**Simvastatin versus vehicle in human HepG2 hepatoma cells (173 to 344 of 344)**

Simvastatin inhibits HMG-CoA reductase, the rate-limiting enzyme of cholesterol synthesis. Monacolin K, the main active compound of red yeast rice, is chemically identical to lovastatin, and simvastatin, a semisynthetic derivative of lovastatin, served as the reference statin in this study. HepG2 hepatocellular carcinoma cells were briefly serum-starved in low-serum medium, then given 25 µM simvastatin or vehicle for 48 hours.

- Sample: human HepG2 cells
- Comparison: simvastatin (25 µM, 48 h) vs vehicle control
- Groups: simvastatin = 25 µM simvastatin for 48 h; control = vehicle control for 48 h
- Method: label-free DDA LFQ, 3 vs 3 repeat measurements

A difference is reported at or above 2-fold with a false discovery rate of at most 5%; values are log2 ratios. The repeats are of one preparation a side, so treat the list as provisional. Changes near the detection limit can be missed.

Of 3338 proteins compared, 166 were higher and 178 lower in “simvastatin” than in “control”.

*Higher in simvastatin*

| gene | name | log2 fold change |
| --- | --- | --- |
| SQLE | Squalene monooxygenase | +1.5 |
| RHOA | Transforming protein RhoA | +1.5 |
| SLC3A2 | Amino acid transporter heavy chain SLC3A2 | +1.5 |
| B2M | Beta-2-microglobulin | +1.5 |
| MELTF | Melanotransferrin | +1.5 |
| ENDOD1 | Endonuclease domain-containing 1 protein | +1.5 |
| PLAUR | Urokinase plasminogen activator surface receptor | +1.5 |
| STMN3 | Stathmin-3 | +1.4 |
| VAMP8 | Vesicle-associated membrane protein 8 | +1.4 |
| EDIL3 | EGF-like repeat and discoidin I-like domain-containing protein 3 | +1.4 |
| SLC7A5 | Large neutral amino acids transporter small subunit 1 | +1.4 |
| SLC39A1 | Solute carrier family 39 member 1 | +1.4 |
| SLC39A14 | Metal cation symporter ZIP14 | +1.4 |
| SERINC3 | Serine incorporator 3 | +1.4 |
| F3 | Tissue factor | +1.4 |
| DSP | Desmoplakin | +1.4 |
| MAP1LC3B | Microtubule-associated protein 1 light chain 3 beta | +1.3 |
| ANO6 | Anoctamin-6 | +1.3 |
| COL6A1 | Collagen alpha-1(VI) chain | +1.3 |
| MPZL1 | Myelin protein zero-like protein 1 | +1.3 |
| PUM2 | Pumilio homolog 2 | +1.3 |
| AGRN | Agrin | +1.3 |
| CDH13 | Cadherin-13 | +1.3 |
| GOLGA7 | Golgin subfamily A member 7 | +1.3 |
| TGFBI | Transforming growth factor-beta-induced protein ig-h3 | +1.3 |
| AKR1C1/AKR1C2 | Aldo-keto reductase family 1 member C1 | +1.3 |
| SDCBP | Syntenin-1 | +1.3 |
| ZC3HAV1 | Zinc finger CCCH-type antiviral protein 1 | +1.3 |
| SLC39A6 | Zinc transporter ZIP6 | +1.3 |
| VAMP3 | Vesicle-associated membrane protein 3 | +1.2 |
| ECE1 | Endothelin-converting enzyme 1 | +1.2 |
| CDIPT | CDP-diacylglycerol--inositol 3-phosphatidyltransferase | +1.2 |
| TGOLN2 | Trans-Golgi network integral membrane protein 2 | +1.2 |
| STX7 | Syntaxin-7 | +1.2 |
| SCAMP3 | Secretory carrier-associated membrane protein 3 | +1.2 |
| H1-3 | Histone H1.3 | +1.2 |
| SLCO4A1 | Solute carrier organic anion transporter family member 4A1 | +1.1 |
| GRN | Progranulin | +1.1 |
| PC | Pyruvate carboxylase, mitochondrial | +1.1 |
| NPC1 | NPC intracellular cholesterol transporter 1 | +1.1 |
| HABP4 | Intracellular hyaluronan-binding protein 4 | +1.1 |
| FTH1 | Ferritin heavy chain | +1.1 |
| ALCAM | CD166 antigen | +1.1 |
| HMGN2 | Non-histone chromosomal protein HMG-17 | +1.1 |
| STOM | Stomatin | +1.1 |
| TMEM87A | Transmembrane protein 87A | +1.1 |
| RAB3D | Ras-related protein Rab-3D | +1.1 |
| HNRNPD | Heterogeneous nuclear ribonucleoprotein D0 | +1.1 |
| SSR3 | Translocon-associated protein subunit gamma | +1.1 |
| MTCH1 | Mitochondrial carrier 1 | +1.1 |
| SLC30A1 | Proton-coupled zinc antiporter SLC30A1 | +1.1 |
| SLC1A5 | Neutral amino acid transporter B(0) | +1.1 |
| F11R | Junctional adhesion molecule A | +1.1 |
| NDUFAF3 | NADH dehydrogenase [ubiquinone] 1 alpha subcomplex assembly factor 3 | +1.1 |
| ADAM15 | Disintegrin and metalloproteinase domain-containing protein 15 | +1.1 |
| VMP1 | Vacuole membrane protein 1 | +1.1 |
| APOBEC3C | DNA dC->dU-editing enzyme APOBEC-3C | +1.1 |
| ITFG1 | T-cell immunomodulatory protein | +1.1 |
| IGFBP7 | Insulin-like growth factor-binding protein 7 | +1.0 |
| VAC14 | Protein VAC14 homolog | +1.0 |
| HELZ2 | 3'-5' exoribonuclease HELZ2 | +1.0 |
| ATP6V0A1 | V-type proton ATPase subunit a | +1.0 |
| CMTM6 | CKLF-like MARVEL transmembrane domain-containing protein 6 | +1.0 |
| YIF1A | Protein YIF1A | +1.0 |
| CD59 | CD59 glycoprotein | +1.0 |
| GABARAPL2 | Gamma-aminobutyric acid receptor-associated protein-like 2 | +1.0 |
| HSPA13 | Heat shock 70 kDa protein 13 | +1.0 |
| CHMP1B | Charged multivesicular body protein 1b | +1.0 |
| WARS1 | Tryptophan--tRNA ligase, cytoplasmic | +1.0 |
| ENG | Endoglin | +1.0 |
| VCAN | Versican core protein | +1.0 |
| M6PR | Cation-dependent mannose-6-phosphate receptor | +1.0 |

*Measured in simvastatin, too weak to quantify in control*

| gene | name | replicates detected |
| --- | --- | --- |
| SGTB | Small glutamine-rich tetratricopeptide repeat-containing protein beta | 3/3 |
| SLC37A4 | Solute carrier family 37 member 4 | 3/3 |
| EMP3 | Epithelial membrane protein 3 | 3/3 |
| YIPF3 | Protein YIPF3 | 3/3 |
| SLC52A2 | Solute carrier family 52, riboflavin transporter, member 2 | 3/3 |
| FMR1 | Fragile X messenger ribonucleoprotein 1 | 3/3 |
| CHM | Rab proteins geranylgeranyltransferase component A 1 | 3/3 |
| CHCHD1 | Small ribosomal subunit protein mS37 | 3/3 |

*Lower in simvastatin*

| gene | protein name | log2 fold change |
| --- | --- | --- |
| SMC4 | Structural maintenance of chromosomes protein 4 | -1.2 |
| RFC2 | Replication factor C subunit 2 | -1.2 |
| SYNCRIP | Heterogeneous nuclear ribonucleoprotein Q | -1.2 |
| ERH | Enhancer of rudimentary homolog | -1.2 |
| FBLIM1 | Filamin-binding LIM protein 1 | -1.2 |
| DDX50 | ATP-dependent RNA helicase DDX50 | -1.2 |
| MIF | Macrophage migration inhibitory factor | -1.2 |
| SLTM | SAFB-like transcription modulator | -1.2 |
| ACY1 | Aminoacylase-1 | -1.1 |
| FADS1 | Acyl-CoA (8-3)-desaturase | -1.1 |
| CCDC43 | Coiled-coil domain-containing protein 43 | -1.1 |
| NIP7 | 60S ribosome subunit biogenesis protein NIP7 homolog | -1.1 |
| MTA1 | Metastasis-associated protein MTA1 | -1.1 |
| CBX5 | Chromobox protein homolog 5 | -1.1 |
| SUMO2 | Small ubiquitin-related modifier 2 | -1.1 |
| ABRACL | Costars family protein ABRACL | -1.1 |
| GSDMD | Gasdermin-D | -1.1 |
| S100A2 | Protein S100-A2 | -1.1 |
| TRIP13 | Pachytene checkpoint protein 2 homolog | -1.1 |
| NTMT1 | N-terminal Xaa-Pro-Lys N-methyltransferase 1 | -1.1 |
| ARHGAP18 | Rho GTPase-activating protein 18 | -1.1 |
| GLRX5 | Glutaredoxin-related protein 5, mitochondrial | -1.1 |
| MRPL16 | Large ribosomal subunit protein uL16m | -1.1 |
| RPS24 | Small ribosomal subunit protein eS24 | -1.0 |
| HMGB1 | High mobility group protein B1 | -1.0 |
| MYCBP | c-Myc-binding protein | -1.0 |
| PDCL3 | Phosducin-like protein 3 | -1.0 |
| UBE2I | SUMO-conjugating enzyme UBC9 | -1.0 |
| FHL2 | Four and a half LIM domains protein 2 | -1.0 |
| KPNA2 | Importin subunit alpha | -1.0 |
| EWSR1 | RNA-binding protein EWS | -1.0 |
| EPHA2 | Ephrin type-A receptor 2 | -1.0 |

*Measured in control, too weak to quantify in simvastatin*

| gene | name | replicates detected |
| --- | --- | --- |
| UBQLN2 | Ubiquilin-2 | 3/3 |
| NEXN | Nexilin | 3/3 |
| A0A1U9X9A9 | PRRC2A | 3/3 |
| MPG | DNA-3-methyladenine glycosylase | 3/3 |
| FERMT1 | Fermitin family homolog 1 | 3/3 |
| RAB34 | Ras-related protein Rab-34 | 3/3 |
| YTHDC2 | 3'-5' RNA helicase YTHDC2 | 3/3 |
| MALT1 | Mucosa-associated lymphoid tissue lymphoma translocation protein 1 | 3/3 |
| TIMM8B | Mitochondrial import inner membrane translocase subunit Tim8 B | 3/3 |
| PKIA | cAMP-dependent protein kinase inhibitor alpha | 3/3 |
| EI24 | Etoposide-induced protein 2.4 homolog | 3/3 |
| BCAR3 | Breast cancer anti-estrogen resistance protein 3 | 3/3 |
| KIF3A | Kinesin-like protein KIF3A | 3/3 |
| ABCB7 | Iron-sulfur clusters transporter ABCB7, mitochondrial | 3/3 |
| GNB1L | Guanine nucleotide-binding protein subunit beta-like protein 1 | 3/3 |
| HSF1 | Heat shock factor protein 1 | 3/3 |
| CDH6 | Cadherin-6 | 3/3 |
| ZFP91 | E3 ubiquitin-protein ligase ZFP91 | 3/3 |
| CHST14 | Carbohydrate sulfotransferase 14 | 3/3 |
| HMCES | Abasic site processing protein HMCES | 3/3 |
| RNF2 | E3 ubiquitin-protein ligase RING2 | 3/3 |
| UBE2C | Ubiquitin-conjugating enzyme E2 C | 3/3 |
| TTC38 | Tetratricopeptide repeat protein 38 | 3/3 |
| PIP4K2B | Phosphatidylinositol 5-phosphate 4-kinase type-2 beta | 3/3 |
| NAXD | ATP-dependent (S)-NAD(P)H-hydrate dehydratase | 3/3 |
| PFKL | ATP-dependent 6-phosphofructokinase, liver type | 3/3 |
| IKBKG | Inhibitor of kappa light polypeptide gene enhancer in B-cells, kinase gamma, isoform CRA_b | 3/3 |
| RPP40 | Ribonuclease P protein subunit p40 | 3/3 |
| THG1L | Probable tRNA(His) guanylyltransferase | 3/3 |
| KDM2A | Lysine-specific demethylase 2A | 3/3 |
| USP11 | Ubiquitin carboxyl-terminal hydrolase 11 | 3/3 |
| TUBGCP3 | Gamma-tubulin complex component 3 | 3/3 |
| ZNF629 | Zinc finger protein 629 | 3/3 |
| B3KWE2 | cDNA FLJ42854 fis, clone BRHIP2008607, highly similar to Breast cancer anti-estrogen resistance protein 1 | 3/3 |
| PSME3IP1 | PSME3-interacting protein | 3/3 |
| ZNRD2 | Protein ZNRD2 | 3/3 |
| UCK2 | Uridine-cytidine kinase 2 | 3/3 |
| GUSB | Beta-glucuronidase | 3/3 |
| TYMS | Thymidylate synthase | 3/3 |
| LSM14B | Protein LSM14 homolog B | 3/3 |
| RAB23 | Ras-related protein Rab-23 | 3/3 |
| KAT7 | Histone acetyltransferase | 3/3 |
| FMNL3 | Formin-like protein 3 | 3/3 |
| MAPRE2 | Microtubule-associated protein RP/EB family member 2 | 3/3 |
| WDR4 | tRNA (guanine-N(7)-)-methyltransferase non-catalytic subunit WDR4 | 3/3 |
| GTF3C2 | General transcription factor 3C polypeptide 2 | 3/3 |
| HECTD3 | E3 ubiquitin-protein ligase HECTD3 | 3/3 |
| TRIM32 | E3 ubiquitin-protein ligase TRIM32 | 3/3 |
| TNS3 | Tensin-3 | 3/3 |
| TERF2IP | Telomeric repeat-binding factor 2-interacting protein 1 | 3/3 |
| BCAT1 | Branched-chain-amino-acid aminotransferase, cytosolic | 3/3 |
| TPM2 | Tropomyosin beta chain | 3/3 |
| PAPOLA | Poly(A) polymerase alpha | 3/3 |
| FAM91A1 | Protein FAM91A1 | 3/3 |
| SAMD4B | Protein Smaug homolog 2 | 3/3 |
| D2HGDH | D-2-hydroxyglutarate dehydrogenase, mitochondrial | 3/3 |
| AKT1S1 | Proline-rich AKT1 substrate 1 | 3/3 |
| TTC19 | Tetratricopeptide repeat protein 19, mitochondrial | 3/3 |
| DNMBP | Dynamin-binding protein | 3/3 |
| TRAF2 | TNF receptor-associated factor 2 | 3/3 |